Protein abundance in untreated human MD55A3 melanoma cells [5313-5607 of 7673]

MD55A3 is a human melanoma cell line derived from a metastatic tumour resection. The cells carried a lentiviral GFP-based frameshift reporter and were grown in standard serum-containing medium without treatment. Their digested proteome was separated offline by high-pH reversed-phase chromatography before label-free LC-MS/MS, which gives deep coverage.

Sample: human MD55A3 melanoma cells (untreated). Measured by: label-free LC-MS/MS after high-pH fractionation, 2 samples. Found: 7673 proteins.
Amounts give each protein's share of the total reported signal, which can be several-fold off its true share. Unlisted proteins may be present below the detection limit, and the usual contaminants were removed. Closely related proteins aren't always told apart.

HPF1 (Histone PARylation factor 1) [Q9NWY4]: 3.8 ppm; IGF1R (Insulin-like growth factor 1 receptor) [P08069]: 3.8 ppm; SUMO3 (Small ubiquitin-related modifier 3) [P55854]: 3.8 ppm; TCEAL1 (Transcription elongation factor A protein-like 1) [Q15170]: 3.7 ppm; MARF1 (Meiosis regulator and mRNA stability factor 1) [Q9Y4F3]: 3.7 ppm; APOBEC3B/APOBEC3A (DNA dC->dU-editing enzyme APOBEC-3B) [Q9UH17]: 3.7 ppm; CLK2 (Dual specificity protein kinase CLK2) [P49760]: 3.7 ppm; RPS6KC1 (Ribosomal protein S6 kinase delta-1) [Q96S38]: 3.7 ppm; KYAT3 (Kynurenine--oxoglutarate transaminase 3) [Q6YP21]: 3.7 ppm; VPS35L (VPS35 endosomal protein-sorting factor-like) [Q7Z3J2]: 3.7 ppm; ZNF362 (Zinc finger protein 362) [Q5T0B9]: 3.7 ppm; FLAD1 (FAD synthase) [Q8NFF5]: 3.7 ppm.
MAP7D2 (MAP7 domain-containing protein 2) [Q96T17]: 3.7 ppm; NT5DC3 (5'-nucleotidase domain-containing protein 3) [Q86UY8]: 3.7 ppm; MED26 (Mediator of RNA polymerase II transcription subunit 26) [O95402]: 3.7 ppm; SEPHS2 (Selenide, water dikinase 2) [Q99611]: 3.7 ppm; CNTNAP1 (Contactin-associated protein 1) [P78357]: 3.7 ppm; FABP7 (Fatty acid-binding protein, brain) [O15540]: 3.7 ppm; UBE2A (Ubiquitin-conjugating enzyme E2 A) [P49459]: 3.7 ppm; SGPL1 (Sphingosine-1-phosphate lyase 1) [O95470]: 3.7 ppm; MINDY1 (Ubiquitin carboxyl-terminal hydrolase MINDY-1) [Q8N5J2]: 3.7 ppm; TIGD2 (Tigger transposable element-derived protein 2) [Q4W5G0]: 3.7 ppm; ENKD1 (Enkurin domain-containing protein 1) [Q9H0I2]: 3.7 ppm; PHF23 (PHD finger protein 23) [Q9BUL5]: 3.7 ppm.
BMP8A/BMP8B (Bone morphogenetic protein 8A) [Q7Z5Y6]: 3.6 ppm; HAUS3 (HAUS augmin-like complex subunit 3) [Q68CZ6]: 3.6 ppm; HERPUD2 (Homocysteine-responsive endoplasmic reticulum-resident ubiquitin-like domain member 2 protein) [Q9BSE4]: 3.6 ppm; LYSMD2 (LysM and putative peptidoglycan-binding domain-containing protein 2) [Q8IV50]: 3.6 ppm; PON2 (Serum paraoxonase/arylesterase 2) [Q15165]: 3.6 ppm; PARP14 (Protein mono-ADP-ribosyltransferase PARP14) [Q460N5]: 3.6 ppm; TRAPPC8 (Trafficking protein particle complex subunit 8) [Q9Y2L5]: 3.6 ppm; FAM126A (Hyccin) [H7C0W7]: 3.6 ppm; ATF7 (Cyclic AMP-dependent transcription factor ATF-7) [P17544]: 3.6 ppm; ACTG1 (Actin, cytoplasmic 2) [P63261]: 3.6 ppm; SRCIN1 (SRC kinase signaling inhibitor 1) [Q9C0H9]: 3.6 ppm; CDAN1 (Codanin-1) [Q8IWY9]: 3.6 ppm.
NRGN (Neurogranin) [Q92686]: 3.6 ppm; TP53 (Cellular tumor antigen p53) [P04637]: 3.6 ppm; DHX35 (Probable ATP-dependent RNA helicase DHX35) [Q9H5Z1]: 3.6 ppm; WNK4 (Serine/threonine-protein kinase WNK4) [Q96J92]: 3.6 ppm; OSER1 (Oxidative stress-responsive serine-rich protein 1) [Q9NX31]: 3.6 ppm; ZHX2 (Zinc fingers and homeoboxes protein 2) [Q9Y6X8]: 3.6 ppm; SHARPIN (Sharpin) [Q9H0F6]: 3.6 ppm; SBF2 (Myotubularin-related protein 13) [Q86WG5]: 3.6 ppm; CDC42SE1 (CDC42 small effector protein 1) [Q9NRR8]: 3.6 ppm; KAT5 (Histone acetyltransferase KAT5) [Q92993]: 3.6 ppm; MELK (Maternal embryonic leucine zipper kinase) [Q14680]: 3.6 ppm; XYLB (Xylulose kinase) [O75191]: 3.6 ppm.
GATAD1 (GATA zinc finger domain-containing protein 1) [Q8WUU5]: 3.6 ppm; CHURC1 (Protein Churchill) [Q8WUH1]: 3.6 ppm; CDKN1B (Cyclin-dependent kinase inhibitor 1B) [P46527]: 3.6 ppm; TMED7 (Transmembrane emp24 domain-containing protein 7) [Q9Y3B3]: 3.5 ppm; EPHX1 (Epoxide hydrolase 1) [P07099]: 3.5 ppm; HOXA5 (Homeobox protein Hox-A5) [P20719]: 3.5 ppm; ABHD16A (Phosphatidylserine lipase ABHD16A) [O95870]: 3.5 ppm; KCTD18 (BTB/POZ domain-containing protein KCTD18) [Q6PI47]: 3.5 ppm; NFE2L1 (Endoplasmic reticulum membrane sensor NFE2L1) [Q14494]: 3.5 ppm; NAA30 (N-alpha-acetyltransferase 30) [Q147X3]: 3.5 ppm; NAV2 (Neuron navigator 2) [Q8IVL1]: 3.5 ppm; RBM48 (RNA-binding protein 48) [Q5RL73]: 3.5 ppm.
WDFY1 (WD repeat and FYVE domain-containing protein 1) [Q8IWB7]: 3.5 ppm; CACUL1 (CDK2-associated and cullin domain-containing protein 1) [Q86Y37]: 3.5 ppm; TARS3 (Threonine--tRNA ligase 2, cytoplasmic) [A2RTX5]: 3.5 ppm; YJU2B (Probable splicing factor YJU2B) [P13994]: 3.5 ppm; ETV1 (ETS translocation variant 1) [P50549]: 3.5 ppm; UVSSA (UV-stimulated scaffold protein A) [Q2YD98]: 3.5 ppm; GNPTG (N-acetylglucosamine-1-phosphotransferase subunit gamma) [Q9UJJ9]: 3.5 ppm; RAB9A (Ras-related protein Rab-9A) [P51151]: 3.5 ppm; BCL7B (B-cell CLL/lymphoma 7 protein family member B) [Q9BQE9]: 3.5 ppm; ARFRP1 (ADP-ribosylation factor-related protein 1) [Q13795]: 3.5 ppm; METTL5 (rRNA N(6)-adenosine-methyltransferase METTL5) [Q9NRN9]: 3.5 ppm; CDC42EP5 (Cdc42 effector protein 5) [Q6NZY7]: 3.5 ppm.
TUBA1A (Tubulin alpha chain) [F8VQQ4]: 3.5 ppm; MEX3D (RNA-binding protein MEX3D) [Q86XN8]: 3.5 ppm; ANKRD27 (Ankyrin repeat domain-containing protein 27) [Q96NW4]: 3.5 ppm; ZFTRAF1 (Zinc finger TRAF-type-containing protein 1) [P0DTL6]: 3.5 ppm; STX17 (Syntaxin-17) [P56962]: 3.5 ppm; OAS3 (2'-5'-oligoadenylate synthase 3) [Q9Y6K5]: 3.5 ppm; MLLT10 (Protein AF-10) [P55197]: 3.5 ppm; LANCL1 (Glutathione S-transferase LANCL1) [O43813]: 3.5 ppm; TYK2 (Non-receptor tyrosine-protein kinase TYK2) [P29597]: 3.5 ppm; LRRC42 (Leucine-rich repeat-containing protein 42) [Q9Y546]: 3.5 ppm; NOL11 (Nucleolar protein 11) [Q9H8H0]: 3.5 ppm; SLC30A1 (Proton-coupled zinc antiporter SLC30A1) [Q9Y6M5]: 3.5 ppm.
RECQL4 (ATP-dependent DNA helicase Q4) [O94761]: 3.5 ppm; BRAT1 (Integrator complex assembly factor BRAT1) [Q6PJG6]: 3.5 ppm; HS2ST1 (Heparan sulfate 2-O-sulfotransferase 1) [Q7LGA3]: 3.5 ppm; ACBD3 (Golgi resident protein GCP60) [Q9H3P7]: 3.5 ppm; DYNC2I1 (Cytoplasmic dynein 2 intermediate chain 1) [Q8WVS4]: 3.5 ppm; ACSS1 (Acetyl-coenzyme A synthetase 2-like, mitochondrial) [Q9NUB1]: 3.5 ppm; NDRG2 (Protein NDRG2) [Q9UN36]: 3.5 ppm; RBBP5 (Retinoblastoma-binding protein 5) [Q15291]: 3.5 ppm; HOXB6 (Homeobox protein Hox-B6) [P17509]: 3.4 ppm; MTCH1 (Mitochondrial carrier homolog 1) [Q9NZJ7]: 3.4 ppm; ISG20 (Interferon-stimulated gene 20 kDa protein) [Q96AZ6]: 3.4 ppm; CUL5 (Cullin-5) [Q93034]: 3.4 ppm.
NDUFAF8 (NADH dehydrogenase [ubiquinone] 1 alpha subcomplex assembly factor 8) [A1L188]: 3.4 ppm; PALS1 (Protein PALS1) [Q8N3R9]: 3.4 ppm; SPATA20 (Spermatogenesis-associated protein 20) [Q8TB22]: 3.4 ppm; ADISSP (Adipose-secreted signaling protein) [Q9GZN8]: 3.4 ppm; CNOT11 (CCR4-NOT transcription complex subunit 11) [Q9UKZ1]: 3.4 ppm; NAGK (N-acetyl-D-glucosamine kinase) [Q9UJ70]: 3.4 ppm; PLGRKT (Plasminogen receptor (KT)) [Q9HBL7]: 3.4 ppm; TEX10 (Testis-expressed protein 10) [Q9NXF1]: 3.4 ppm; POM121 (Nuclear envelope pore membrane protein POM 121) [Q96HA1]: 3.4 ppm; PRIM2 (DNA primase large subunit) [P49643]: 3.4 ppm; IQGAP2 (Ras GTPase-activating-like protein IQGAP2) [Q13576]: 3.4 ppm; GAN (Gigaxonin) [Q9H2C0]: 3.4 ppm.
OSGEPL1 (tRNA N6-adenosine threonylcarbamoyltransferase, mitochondrial) [Q9H4B0]: 3.4 ppm; BIRC5 (Baculoviral IAP repeat-containing protein 5) [O15392]: 3.4 ppm; SMYD4 (Protein-lysine N-methyltransferase SMYD4) [Q8IYR2]: 3.4 ppm; LIMK1 (LIM domain kinase 1) [P53667]: 3.4 ppm; CIR1 (Corepressor interacting with RBPJ 1) [Q86X95]: 3.4 ppm; TMEM9B (Transmembrane protein 9B) [Q9NQ34]: 3.4 ppm; GSKIP (GSK3B-interacting protein) [Q9P0R6]: 3.4 ppm; TBC1D10A (TBC1 domain family member 10A) [Q9BXI6]: 3.4 ppm; SKA3 (Spindle and kinetochore-associated protein 3) [Q8IX90]: 3.4 ppm; TBK1 (Serine/threonine-protein kinase TBK1) [Q9UHD2]: 3.4 ppm; DHDDS (Dehydrodolichyl diphosphate synthase complex subunit DHDDS) [Q86SQ9]: 3.4 ppm; ZNF3 (Zinc finger protein 3) [P17036]: 3.4 ppm.
FBLIM1 (Filamin-binding LIM protein 1) [Q8WUP2]: 3.4 ppm; PLXND1 (Plexin-D1) [Q9Y4D7]: 3.4 ppm; RNF5 (E3 ubiquitin-protein ligase RNF5) [Q99942]: 3.3 ppm; RNF138 (E3 ubiquitin-protein ligase RNF138) [Q8WVD3]: 3.3 ppm; GIGYF1 (GRB10-interacting GYF protein 1) [O75420]: 3.3 ppm; ZHX3 (Zinc fingers and homeoboxes protein 3) [Q9H4I2]: 3.3 ppm; MRPS27 (Small ribosomal subunit protein mS27) [Q92552]: 3.3 ppm; NAA35 (N-alpha-acetyltransferase 35, NatC auxiliary subunit) [Q5VZE5]: 3.3 ppm; NARS2 (Asparaginyl-tRNA synthetase) [Q96I59]: 3.3 ppm; XPNPEP3 (Xaa-Pro aminopeptidase 3) [Q9NQH7]: 3.3 ppm; RCCD1 (RCC1 domain-containing protein 1) [A6NED2]: 3.3 ppm; GLRX2 (Glutaredoxin-2, mitochondrial) [Q9NS18]: 3.3 ppm.
RALGAPA1 (Ral GTPase-activating protein subunit alpha-1) [Q6GYQ0]: 3.3 ppm; RFTN2 (Raftlin-2) [Q52LD8]: 3.3 ppm; MARS2 (Methionine--tRNA ligase, mitochondrial) [Q96GW9]: 3.3 ppm; ABHD6 (Monoacylglycerol lipase ABHD6) [Q9BV23]: 3.3 ppm; PKNOX1 (Homeobox protein PKNOX1) [P55347]: 3.3 ppm; FCHO2 (F-BAR domain only protein 2) [Q0JRZ9]: 3.3 ppm; ITIH5 (Inter-alpha-trypsin inhibitor heavy chain H5) [C9J2H1]: 3.3 ppm; PTP4A1 (Protein tyrosine phosphatase type IVA 1) [Q93096]: 3.3 ppm; NOS1AP (Carboxyl-terminal PDZ ligand of neuronal nitric oxide synthase protein) [O75052]: 3.3 ppm; TRIM62 (E3 ubiquitin-protein ligase TRIM62) [Q9BVG3]: 3.3 ppm; SACS (Sacsin) [Q9NZJ4]: 3.3 ppm; ABCA2 (ATP-binding cassette sub-family A member 2) [Q9BZC7]: 3.3 ppm.
NDUFAB1 (Acyl carrier protein, mitochondrial) [O14561]: 3.3 ppm; GCOM1 (GRINL1A combined protein 15) [H8Y6P7]: 3.3 ppm; RBMS3 (RNA-binding motif, single-stranded-interacting protein 3) [Q6XE24]: 3.3 ppm; MGAT1 (Alpha-1,3-mannosyl-glycoprotein 2-beta-N-acetylglucosaminyltransferase) [P26572]: 3.3 ppm; ZFAND2B (AN1-type zinc finger protein 2B) [Q8WV99]: 3.3 ppm; SUFU (Suppressor of fused homolog) [Q9UMX1]: 3.3 ppm; METTL16 (RNA N(6)-adenosine-methyltransferase METTL16) [Q86W50]: 3.3 ppm; XIRP2 (Xin actin-binding repeat-containing protein 2) [A4UGR9]: 3.3 ppm, found in 1 of 2; FAIM (Fas apoptotic inhibitory molecule 1) [Q9NVQ4]: 3.3 ppm; PCYOX1 (Prenylcysteine oxidase 1) [Q9UHG3]: 3.3 ppm; CENPW (Centromere protein W) [Q5EE01]: 3.3 ppm; KMT5B (Histone-lysine N-methyltransferase KMT5B) [Q4FZB7]: 3.3 ppm.
SBNO2 (Protein strawberry notch homolog 2) [Q9Y2G9]: 3.3 ppm; TLE1 (Transducin-like enhancer protein 1) [Q04724]: 3.2 ppm; TCP11L1 (T-complex protein 11-like protein 1) [Q9NUJ3]: 3.2 ppm; LAMTOR3 (Ragulator complex protein LAMTOR3) [Q9UHA4]: 3.2 ppm; MTX1 (Metaxin-1) [Q13505]: 3.2 ppm; CDC25B (M-phase inducer phosphatase 2) [P30305]: 3.2 ppm; SDC3 (Syndecan-3) [O75056]: 3.2 ppm; IRS1 (Insulin receptor substrate 1) [P35568]: 3.2 ppm; KLHDC4 (Kelch domain-containing protein 4) [Q8TBB5]: 3.2 ppm; PXK (PX domain-containing protein kinase-like protein) [Q7Z7A4]: 3.2 ppm; AKT1 (RAC-alpha serine/threonine-protein kinase) [P31749]: 3.2 ppm; SMN1 (Survival motor neuron protein) [Q16637]: 3.2 ppm.
ZNF609 (Zinc finger protein 609) [O15014]: 3.2 ppm; TAF7 (Transcription initiation factor TFIID subunit 7) [Q15545]: 3.2 ppm; CEP78 (Centrosomal protein of 78 kDa) [Q5JTW2]: 3.2 ppm; WASF1 (Actin-binding protein WASF1) [Q92558]: 3.2 ppm; USP11 (Ubiquitin carboxyl-terminal hydrolase 11) [P51784]: 3.2 ppm; SNRNP48 (U11/U12 small nuclear ribonucleoprotein 48 kDa protein) [Q6IEG0]: 3.2 ppm; EPB41L3 (Band 4.1-like protein 3) [Q9Y2J2]: 3.2 ppm; ZNF555 (Zinc finger protein 555) [Q8NEP9]: 3.2 ppm; ZNF8 (Zinc finger protein 8) [P17098]: 3.2 ppm; SFXN4 (Sideroflexin-4) [Q6P4A7]: 3.2 ppm; ALKBH7 (Alpha-ketoglutarate-dependent dioxygenase alkB homolog 7, mitochondrial) [Q9BT30]: 3.2 ppm; C1orf226 (Uncharacterized protein C1orf226) [A1L170]: 3.2 ppm.
SLFN5 (Schlafen family member 5) [Q08AF3]: 3.2 ppm; PSMG3 (Proteasome assembly chaperone 3) [Q9BT73]: 3.2 ppm; RPS6KB2 (Ribosomal protein S6 kinase beta-2) [Q9UBS0]: 3.2 ppm; COMMD3 (COMM domain-containing protein 3) [Q9UBI1]: 3.2 ppm; PUDP (Pseudouridine-5'-phosphatase) [Q08623]: 3.2 ppm; CYB5R4 (Cytochrome b5 reductase 4) [Q7L1T6]: 3.2 ppm; FOXC1 (Forkhead box protein C1) [Q12948]: 3.2 ppm; DCUN1D5 (DCN1-like protein 5) [Q9BTE7]: 3.2 ppm; NAA38 (N-alpha-acetyltransferase 38, NatC auxiliary subunit) [Q9BRA0]: 3.2 ppm; TRAF4 (TNF receptor-associated factor 4) [Q9BUZ4]: 3.2 ppm; CNNM3 (Metal transporter CNNM3) [Q8NE01]: 3.2 ppm; CDCA3 (Cell division cycle-associated protein 3) [Q99618]: 3.2 ppm.
PTPN18 (Tyrosine-protein phosphatase non-receptor type 18) [Q99952]: 3.2 ppm; PTCD2 (Pentatricopeptide repeat-containing protein 2, mitochondrial) [Q8WV60]: 3.2 ppm; UFM1 (Ubiquitin-fold modifier 1) [P61960]: 3.1 ppm, found in 1 of 2; RPP21 (Ribonuclease P protein subunit p21) [Q9H633]: 3.1 ppm; OGFOD3 (2-oxoglutarate and iron-dependent oxygenase domain-containing protein 3) [Q6PK18]: 3.1 ppm; SARAF (Store-operated calcium entry-associated regulatory factor) [Q96BY9]: 3.1 ppm; TIAM2 (Rho guanine nucleotide exchange factor TIAM2) [Q8IVF5]: 3.1 ppm; NEK4 (Serine/threonine-protein kinase Nek4) [P51957]: 3.1 ppm; CDKN2D (Cyclin-dependent kinase 4 inhibitor D) [P55273]: 3.1 ppm; KLHL36 (Kelch-like protein 36) [Q8N4N3]: 3.1 ppm; VPS8 (Vacuolar protein sorting-associated protein 8 homolog) [Q8N3P4]: 3.1 ppm; ZNHIT3 (Zinc finger HIT domain-containing protein 3) [Q15649]: 3.1 ppm.
KIF18A (Kinesin-like protein KIF18A) [Q8NI77]: 3.1 ppm; CCND3 (G1/S-specific cyclin-D3) [P30281]: 3.1 ppm; BBS2 (BBSome complex member BBS2) [Q9BXC9]: 3.1 ppm; WDR6 (tRNA (34-2'-O)-methyltransferase regulator WDR6) [Q9NNW5]: 3.1 ppm; ABR (Active breakpoint cluster region-related protein) [Q12979]: 3.1 ppm; ERCC6 (DNA excision repair protein ERCC-6) [Q03468]: 3.1 ppm; APC (Adenomatous polyposis coli protein) [P25054]: 3.1 ppm; FEZ2 (Fasciculation and elongation protein zeta-2) [Q9UHY8]: 3.1 ppm; APBA3 (Amyloid-beta A4 precursor protein-binding family A member 3) [O96018]: 3.1 ppm; NFYA (Nuclear transcription factor Y subunit alpha) [P23511]: 3.1 ppm; NPRL3 (GATOR1 complex protein NPRL3) [Q12980]: 3.1 ppm; ZFYVE21 (Zinc finger FYVE domain-containing protein 21) [Q9BQ24]: 3.1 ppm.
E2F3 (Transcription factor E2F3) [O00716]: 3.1 ppm; MDP1 (Magnesium-dependent phosphatase 1) [Q86V88]: 3.1 ppm; MMACHC (Cyanocobalamin reductase / alkylcobalamin dealkylase) [Q9Y4U1]: 3.1 ppm; TUSC2 (Tumor suppressor candidate 2) [O75896]: 3.1 ppm; DCAKD (Dephospho-CoA kinase domain-containing protein) [Q8WVC6]: 3.1 ppm; BLTP3B (Bridge-like lipid transfer protein family member 3B) [A0JNW5]: 3.1 ppm; OXLD1 (Oxidoreductase-like domain-containing protein 1) [Q5BKU9]: 3.1 ppm; GGACT (Gamma-glutamylaminecyclotransferase) [Q9BVM4]: 3.1 ppm; CLCN3 (H(+)/Cl(-) exchange transporter 3) [P51790]: 3.1 ppm; APOD (Apolipoprotein D) [P05090]: 3.1 ppm; PRUNE1 (Exopolyphosphatase PRUNE1) [Q86TP1]: 3.1 ppm; GSTCD (Glutathione S-transferase C-terminal domain-containing protein) [Q8NEC7]: 3.1 ppm.
ZNF503 (Zinc finger protein 503) [Q96F45]: 3.1 ppm; MCRS1 (Microspherule protein 1) [Q96EZ8]: 3.1 ppm; CFI (Complement factor I) [P05156]: 3.1 ppm; UBE3B (Ubiquitin-protein ligase E3B) [Q7Z3V4]: 3.1 ppm; SUOX (Sulfite oxidase, mitochondrial) [P51687]: 3.1 ppm; PIEZO2 (Piezo-type mechanosensitive ion channel component 2) [Q9H5I5]: 3.1 ppm; TYRO3 (Tyrosine-protein kinase receptor TYRO3) [Q06418]: 3.1 ppm; PIGK (GPI-anchor transamidase) [Q92643]: 3.1 ppm; PRPF39 (Pre-mRNA-processing factor 39) [Q86UA1]: 3.1 ppm; SMPD1 (Sphingomyelin phosphodiesterase) [P17405]: 3.1 ppm; RAB4A (Ras-related protein Rab-4A) [P20338]: 3.1 ppm; MLF1 (Myeloid leukemia factor 1) [P58340]: 3.1 ppm.
DDAH1 (N(G),N(G)-dimethylarginine dimethylaminohydrolase 1) [O94760]: 3.1 ppm; TXNDC11 (Thioredoxin domain-containing protein 11) [Q6PKC3]: 3 ppm; PPP1R35 (Protein phosphatase 1 regulatory subunit 35) [Q8TAP8]: 3 ppm; NOL12 (Nucleolar protein 12) [Q9UGY1]: 3 ppm; TFPT (TCF3 fusion partner) [P0C1Z6]: 3 ppm; DOCK11 (Dedicator of cytokinesis protein 11) [Q5JSL3]: 3 ppm; SYNJ2BP (Synaptojanin-2-binding protein) [P57105]: 3 ppm; CD320 (CD320 antigen) [Q9NPF0]: 3 ppm; SYNRG (Synergin gamma) [Q9UMZ2]: 3 ppm; DYNC2H1 (Cytoplasmic dynein 2 heavy chain 1) [Q8NCM8]: 3 ppm; ENPP1 (Ectonucleotide pyrophosphatase/phosphodiesterase family member 1) [P22413]: 3 ppm; RAVER2 (Ribonucleoprotein PTB-binding 2) [Q9HCJ3]: 3 ppm.
BRD9 (Bromodomain-containing protein 9) [Q9H8M2]: 3 ppm; CD99L2 (CD99 antigen-like protein 2) [Q8TCZ2]: 3 ppm; FUNDC2 (FUN14 domain-containing protein 2) [Q9BWH2]: 3 ppm; ARHGEF28 (Rho guanine nucleotide exchange factor 28) [Q8N1W1]: 3 ppm; RABL6 (Rab-like protein 6) [Q3YEC7]: 3 ppm; SUV39H1 (Histone-lysine N-methyltransferase SUV39H1) [O43463]: 3 ppm; CUEDC1 (CUE domain-containing protein 1) [Q9NWM3]: 3 ppm; TRIM21 (E3 ubiquitin-protein ligase TRIM21) [P19474]: 3 ppm; HBP1 (HMG box-containing protein 1) [O60381]: 3 ppm; ACD (Adrenocortical dysplasia protein homolog) [Q96AP0]: 3 ppm; EFL1 (Elongation factor-like GTPase 1) [Q7Z2Z2]: 3 ppm; SPECC1 (Cytospin-B) [Q5M775]: 3 ppm.
CEP44 (Centrosomal protein of 44 kDa) [Q9C0F1]: 3 ppm; GNG7 (Guanine nucleotide-binding protein G(I)/G(S)/G(O) subunit gamma-7) [O60262]: 3 ppm; DHRS1 (Dehydrogenase/reductase SDR family member 1) [Q96LJ7]: 3 ppm; EPC1 (Enhancer of polycomb homolog 1) [Q9H2F5]: 3 ppm; S100PBP (S100P-binding protein) [Q96BU1]: 3 ppm; CLEC16A (Protein CLEC16A) [Q2KHT3]: 3 ppm; MED6 (Mediator of RNA polymerase II transcription subunit 6) [O75586]: 3 ppm; CENPX (Centromere protein X) [A8MT69]: 3 ppm; ETFDH (Electron transfer flavoprotein-ubiquinone oxidoreductase, mitochondrial) [Q16134]: 3 ppm; RNF4 (E3 ubiquitin-protein ligase RNF4) [P78317]: 3 ppm; TAF1B (TATA box-binding protein-associated factor RNA polymerase I subunit B) [Q53T94]: 3 ppm; ANKMY2 (Ankyrin repeat and MYND domain-containing protein 2) [Q8IV38]: 3 ppm.
RAB11FIP1 (Rab11 family-interacting protein 1) [Q6WKZ4]: 3 ppm; SYTL2 (Synaptotagmin-like protein 2) [A0A0U1RR07]: 3 ppm; MTFR1 (Mitochondrial fission regulator 1) [Q15390]: 3 ppm; NR2C2 (Nuclear receptor subfamily 2 group C member 2) [P49116]: 3 ppm; COG7 (Conserved oligomeric Golgi complex subunit 7) [P83436]: 3 ppm; NIPAL3 (NIPA-like protein 3) [Q6P499]: 3 ppm, found in 1 of 2; VIRMA (Protein virilizer homolog) [Q69YN4]: 3 ppm; ZNF48 (Zinc finger protein 48) [Q96MX3]: 3 ppm; NECAP1 (Adaptin ear-binding coat-associated protein 1) [Q8NC96]: 3 ppm; TAF2 (Transcription initiation factor TFIID subunit 2) [Q6P1X5]: 3 ppm; DLX2/DLX5 (Homeobox protein DLX-2) [Q07687]: 3 ppm; MIEN1 (Migration and invasion enhancer 1) [Q9BRT3]: 3 ppm.
ATG5 (Autophagy protein 5) [Q9H1Y0]: 3 ppm; SMYD5 (Protein-lysine N-trimethyltransferase SMYD5) [Q6GMV2]: 3 ppm; CBX6 (Chromobox protein homolog 6) [O95503]: 3 ppm; IQSEC1 (Epididymis secretory sperm binding protein) [A0A0C4DGT3]: 3 ppm; ZBTB7B (Zinc finger and BTB domain-containing protein 7B) [O15156]: 2.9 ppm; B4GAT1 (Beta-1,4-glucuronyltransferase 1) [O43505]: 2.9 ppm; PIAS3 (E3 SUMO-protein ligase PIAS3) [Q9Y6X2]: 2.9 ppm.